## A2M, Alpha-2-macroglobulin in Homo sapiens [P01023] (entries 1 to 217 of 434)

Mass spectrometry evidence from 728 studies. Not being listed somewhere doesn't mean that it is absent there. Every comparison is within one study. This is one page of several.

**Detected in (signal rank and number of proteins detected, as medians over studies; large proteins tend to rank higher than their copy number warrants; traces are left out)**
• wound fluid [rank 3 of 750 (1 study)]
• cord blood plasma [rank 2 of 150 (1 study)]
• lymph node perfusate [rank 7 of 1500 (1 study)]
• mural thrombus [rank 8 of 1700 (1 study)]
• exhaled breath condensate [rank 4 of 270 (1 study)]
• platelet-rich fibrin [rank 4 of 180 (1 study)]
• exhaled breath condensate (Homo sapiens with Mycobacterium tuberculosis) [rank 5 of 240 (1 study)]
• surgical drain fluid [rank 14 of 1700 (1 study)]
• blood [rank 11 of 950 (3 studies, 4 to 250)]
• pleura [rank 27 of 5500 (1 study)]
• gingival crevicular fluid (Homo sapiens with microbial community) [rank 19 of 2500 (1 study)]
• cerebrospinal fluid (Homo sapiens with Streptococcus pneumoniae) [rank 5 of 160 (1 study)]
• nasal secretions [rank 17 of 1400 (1 study)]
• gingival crevicular fluid [rank 14 of 880 (1 study)]
• sonicate fluid [rank 20 of 1900 (2 studies, 20 to 21)]
• synovial membrane [rank 42 of 7000 (1 study)]
• uterine fluid [rank 25 of 2400 (1 study)]
• drain fluid [rank 20 of 1500 (1 study)]
• carotid atherosclerotic plaque [rank 29 of 3000 (2 studies, 20 to 38)]
• decidua [rank 24 of 1900 (1 study)]
• synovial fluid [rank 10 of 310 (3 studies, 6 to 18)]
• aortic valve [rank 38 of 3800 (1 study)]
• blood serum [rank 11 of 310 (38 studies, middle half 6 to 14)]
• cerebrospinal fluid [rank 17 of 720 (33 studies, middle half 10 to 30)]
• bile [rank 30 of 2000 (2 studies, 25 to 34)]
• blood plasma [rank 12 of 310 (82 studies, middle half 7 to 17)]
• cerebral thrombus [rank 17 of 530 (1 study)]
• skull [rank 52 of 4200 (2 studies, 34 to 71)]
• blood plasma (Homo sapiens with Severe acute respiratory syndrome coronavirus 2) [rank 14 of 290 (1 study)]
• breast [rank 43 of 2600 (5 studies, 20 to 240)]
• mammary gland [rank 27 of 950 (1 study)]
• lymph [rank 14 of 250 (1 study)]
• sural nerve [rank 27 of 920 (1 study)]
• kidney tubulointerstitium [rank 75 of 6800 (1 study)]
• meninges [rank 48 of 2800 (2 studies, 12 to 84)]
• lung [rank 51 of 3100 (11 studies, middle half 26 to 140)]
• vitreous humor [rank 24 of 600 (4 studies, 8 to 34)]
• visceral adipose tissue [rank 47 of 2400 (2 studies, 35 to 59)]
• colon mucosa [rank 61 of 3700 (4 studies, 51 to 83)]
• bronchoalveolar lavage fluid [rank 43 of 1800 (5 studies, 11 to 180)]
• skull bone marrow [rank 68 of 4300 (1 study)]
• bronchoalveolar lavage fluid (Homo sapiens with Severe acute respiratory syndrome coronavirus 2) [rank 28 of 720 (1 study)]
• olfactory mucosa [rank 61 of 3300 (1 study)]
• colon submucosa/wall [rank 59 of 3000 (1 study)]
• skin [rank 64 of 3200 (12 studies, middle half 48 to 88)]
• sputum [rank 38 of 960 (5 studies, 5 to 530)]
• seroma fluid [rank 18 of 210 (1 study)]
• kidney perfusate [rank 23 of 310 (1 study)]
• mitral valve [rank 56 of 1900 (2 studies, 19 to 94)]
• thrombus [rank 57 of 1800 (2 studies, 31 to 83)]
• anus [rank 70 of 2600 (1 study)]
• peritoneum [rank 25 of 320 (1 study)]
• infrarenal aorta [rank 68 of 2300 (1 study)]
• nucleus pulposus [rank 30 of 450 (2 studies, 18 to 42)]
• follicular fluid [rank 35 of 590 (2 studies, 34 to 36)]
• pancreatic tumor stroma [rank 64 of 1900 (1 study)]
• ovarian carcinoma [rank 99 of 4400 (1 study)]
• medulloblastoma tumor [rank 140 of 8300 (1 study)]
• left atrium [rank 110 of 5300 (1 study)]
• pancreatic tumor [rank 110 of 5100 (4 studies, 100 to 110)]
• aqueous humor [rank 40 of 700 (7 studies, 17 to 45)]
• appendix [rank 68 of 2000 (1 study)]
• medulloblastoma [rank 130 of 7700 (2 studies, 130 to 140)]
• subcutaneous adipose tissue [rank 97 of 3900 (3 studies, 54 to 98)]
• metastatic tumor [rank 71 of 2100 (1 study)]
• nasal mucosa [rank 78 of 2400 (2 studies, 67 to 88)]
• NP/inner annulus fibrosus [rank 50 of 990 (1 study)]
• right atrium [rank 120 of 5200 (2 studies)]
• epithelium overlying fibroblastic foci [rank 82 of 2500 (1 study)]
• iris [rank 88 of 2800 (1 study)]
• vertebra [rank 140 of 5700 (1 study)]
• thyroid [rank 79 of 1900 (3 studies, 54 to 87)]
• pelvis [rank 130 of 5400 (1 study)]
• placenta [rank 73 of 1600 (3 studies, 18 to 370)]
• paraganglioma [rank 110 of 3500 (1 study)]
• femoral artery [rank 110 of 3600 (1 study)]
• premotor cortex [rank 120 of 3700 (1 study)]
• urinary bladder [rank 110 of 3100 (2 studies, 69 to 140)]
• carotid artery [rank 68 of 1200 (2 studies, 56 to 80)]
• seminal vesicle [rank 85 of 1800 (1 study)]
• meningioma [rank 80 of 1600 (2 studies, 44 to 120)]
• colon [rank 120 of 3500 (10 studies, middle half 89 to 250)]
• tear fluid and conjunctival cells [rank 67 of 1100 (1 study)]
• adrenal medulla [rank 100 of 2400 (1 study)]
• liver perfusate [rank 27 of 170 (1 study)]
• dermal interstitial fluid [rank 75 of 1300 (1 study)]
• vertebral bone marrow [rank 59 of 760 (1 study)]
• anterior lens capsule [rank 160 of 5500 (1 study)]
• adrenal gland [rank 170 of 6300 (3 studies, 67 to 300)]
• trigeminal ganglion [rank 100 of 2300 (1 study)]
• glomeruli [rank 62 of 790 (5 studies, 39 to 240)]
• jaw bone [rank 31 of 190 (1 study)]
• glomerulus [rank 87 of 1400 (5 studies, 42 to 300)]
• skeletal muscle interstitial fluid [rank 45 of 380 (1 study)]
• melanoma [rank 180 of 6100 (2 studies, 73 to 290)]
• outer annulus fibrosus [rank 91 of 1500 (1 study)]
• vertebra bone marrow [rank 180 of 5400 (1 study)]
• pancreatic stroma [rank 110 of 2000 (1 study)]
• metastatic pancreatic ductal adenocarcinoma tumor [rank 200 of 7000 (1 study)]
• temporal artery [rank 160 of 4200 (1 study)]
• dental calculus (microbial community with Homo sapiens) [rank 22 of 78 (3 studies, 19 to 30)]
• uterosacral ligament [rank 75 of 870 (1 study)]
• lung tumor [rank 180 of 4700 (5 studies, 29 to 300)]
• tumor interstitial fluid [rank 96 of 1400 (2 studies, 24 to 170)]
• glioblastoma tumor [rank 150 of 3100 (1 study)]
• occipital artery [rank 170 of 4200 (1 study)]
• muscle-tendon tissue [rank 150 of 3000 (1 study)]
• liver metastasis [rank 230 of 7000 (1 study)]
• inner annulus fibrosus [rank 84 of 970 (1 study)]
• tear fluid [rank 140 of 2400 (7 studies, 56 to 280)]
• ascending colon [rank 130 of 2300 (1 study)]
• craniopharyngioma [rank 170 of 3600 (1 study)]
• intervertebral disc [rank 78 of 750 (2 studies, 67 to 89)]
• lymph node [rank 130 of 2000 (1 study)]
• ovarian tumor [rank 240 of 7300 (3 studies, 89 to 360)]
• tonsil [rank 170 of 3600 (2 studies, 26 to 320)]
• mature scar [rank 110 of 1400 (1 study)]
• thoracic aorta [rank 240 of 6800 (1 study)]
• intervertebral disc (Homo sapiens with Mycobacterium tuberculosis) [rank 110 of 1400 (1 study)]
• vagina (microbial community with Homo sapiens) [rank 69 of 520 (1 study)]
• saliva [rank 70 of 530 (16 studies, middle half 42 to 110)]
• abdominal aorta [rank 76 of 600 (1 study)]
• amniotic fluid [rank 130 of 1700 (2 studies, 130 to 140)]
• vertebral bone [rank 61 of 360 (1 study)]
• alveoli [rank 120 of 1400 (1 study)]
• pelvis bone marrow [rank 250 of 5500 (1 study)]
• prostate [rank 170 of 2500 (5 studies, 130 to 2200)]
• kidney [rank 180 of 2900 (9 studies, middle half 160 to 540)]
• articular cartilage deep zone [rank 34 of 99 (1 study)]
• coronary artery [rank 100 of 880 (1 study)]
• fibroblastic foci [rank 160 of 2000 (2 studies, 63 to 250)]
• breast tumor [rank 200 of 3200 (7 studies, 98 to 810)]
• ileum [rank 210 of 3500 (1 study)]
• thyroid gland [rank 230 of 4100 (2 studies, 80 to 380)]
• oral squamous cell carcinoma tissue [rank 150 of 1700 (1 study)]
• tumor [rank 290 of 6200 (1 study)]
• esophagus [rank 220 of 3400 (5 studies, 110 to 740)]
• gastric tumor stroma [rank 150 of 1500 (1 study)]
• intermediate monocytes [rank 240 of 4100 (1 study)]
• placental villi (Homo sapiens with Zika virus) [rank 210 of 3200 (1 study)]
• pancreatic tumor epithelium [rank 220 of 3200 (1 study)]
• feces [rank 97 of 610 (1 study)]
• articular cartilage [rank 100 of 630 (3 studies, 86 to 110)]
• head and neck squamous cell carcinoma tumor [rank 390 of 9200 (1 study)]
• upper respiratory tract swabs (Homo sapiens with Severe acute respiratory syndrome coronavirus 2) [rank 140 of 1200 (1 study)]
• placental villi [rank 230 of 3200 (1 study)]
• peripheral nerve [rank 87 of 450 (1 study)]
• lung alveoli [rank 170 of 1700 (1 study)]
• proximal colon [rank 170 of 1600 (1 study)]
• pancreatic neuroendocrine neoplasm [rank 360 of 7000 (1 study)]
• chorionic villi [rank 150 of 1100 (2 studies, 98 to 200)]
• kidney tubules [rank 310 of 5000 (1 study)]
• distal colon [rank 180 of 1600 (1 study)]
• arterial media [rank 120 of 670 (1 study)]
• tubulointerstitium [rank 170 of 1300 (1 study)]
• dermis [rank 220 of 2300 (3 studies, 89 to 240)]
• brain [rank 290 of 3800 (5 studies, 140 to 770)]
• kidney cortex [rank 330 of 4600 (2 studies, 170 to 480)]
• amnion [rank 230 of 2100 (1 study)]
• prefrontal cortex [rank 360 of 5100 (2 studies, 210 to 510)]
• skeletal muscle [rank 240 of 2100 (16 studies, middle half 200 to 380)]
• stool microbiome (microbial community with Homo sapiens) [rank 140 of 720 (1 study)]
• liver [rank 360 of 4700 (21 studies, middle half 170 to 640)]
• honeycomb cyst airway [rank 320 of 3500 (1 study)]
• glioblastoma [rank 260 of 2300 (3 studies, 200 to 340)]
• cervix [rank 120 of 460 (1 study)]
• oral squamous cell carcinoma [rank 380 of 4600 (1 study)]
• high-grade glioma [rank 340 of 3500 (2 studies, 280 to 390)]
• saliva (microbial community with Homo sapiens) [rank 200 of 1200 (2 studies, 36 to 370)]
• colorectal tumor [rank 370 of 4000 (5 studies, 96 to 770)]
• kidney stone [rank 120 of 400 (1 study)]
• cerebral arteries [rank 120 of 430 (1 study)]
• Burkitt lymphoma tumor [rank 420 of 4900 (1 study)]
• dental pulp [rank 180 of 870 (1 study)]
• Merkel cell carcinoma xenograft tumor (Homo sapiens with Mus musculus) [rank 630 of 11000 (1 study)]
• red blood cells [rank 140 of 480 (4 studies, 56 to 280)]
• right ventricle myocardium [rank 320 of 2600 (1 study)]
• lung adenocarcinoma [rank 440 of 4800 (2 studies, 310 to 560)]
• exocrine pancreas parenchyma [rank 320 of 2500 (1 study)]
• platelets [rank 370 of 3300 (4 studies, 99 to 1000)]
• soleus muscle [rank 440 of 4700 (2 studies, 290 to 600)]
• vestibular schwannoma [rank 150 of 530 (1 study)]
• dorsolateral prefrontal cortex [rank 360 of 2800 (1 study)]
• terminal ileum [rank 260 of 1500 (1 study)]
• cartilage [rank 170 of 620 (1 study)]
• endometrium [rank 420 of 4000 (1 study)]
• left ventricle [rank 480 of 5000 (5 studies, 190 to 650)]
• dentin [rank 76 of 120 (1 study)]
• esophageal epithelium [rank 350 of 2500 (1 study)]
• bile duct [rank 390 of 2800 (2 studies, 220 to 570)]
• heart left ventricle [rank 430 of 3100 (5 studies, 140 to 980)]
• pancreas [rank 400 of 2600 (7 studies, 73 to 3500)]
• naive T cells [rank 590 of 5400 (1 study)]
• myocardium [rank 440 of 2800 (1 study)]
• cerebral cortex [rank 570 of 4600 (6 studies, 250 to 1100)]
• dorsal subventricular zone [rank 240 of 770 (1 study)]
• medulla oblongata [rank 460 of 2900 (1 study)]
• brainstem [rank 540 of 4000 (1 study)]
• type 2 skeletal muscle fibers [rank 380 of 1900 (1 study)]
• urine [rank 260 of 900 (13 studies, middle half 130 to 380)]
• spleen [rank 500 of 3200 (1 study)]
• gastric tumor tissue immune cells [rank 370 of 1600 (1 study)]
• white matter [rank 470 of 2600 (5 studies, 190 to 580)]
• type 1 skeletal muscle fibers [rank 400 of 1900 (1 study)]
• right atrial appendage [rank 590 of 3900 (1 study)]
• umbilical artery [rank 220 of 500 (1 study)]
• hippocampus [rank 630 of 4100 (4 studies, 380 to 1100)]
• olfactory bulb [rank 540 of 3000 (2 studies, 500 to 580)]
• memory T cells [rank 740 of 5500 (1 study)]
• frontal cortex [rank 600 of 3500 (6 studies, 220 to 940)]
• rectal cancer [rank 680 of 4000 (1 study)]
• feces (microbial community with Homo sapiens) [rank 600 of 3000 (1 study)]
• breast milk [rank 240 of 460 (1 study)]
• temporal lobe [rank 690 of 3800 (1 study)]
• cerebellar cortex [rank 380 of 1100 (2 studies, 340 to 430)]
• skeletal muscle fibers [rank 550 of 2300 (6 studies, 320 to 1000)]
• substantia nigra [rank 650 of 3200 (4 studies, 130 to 960)]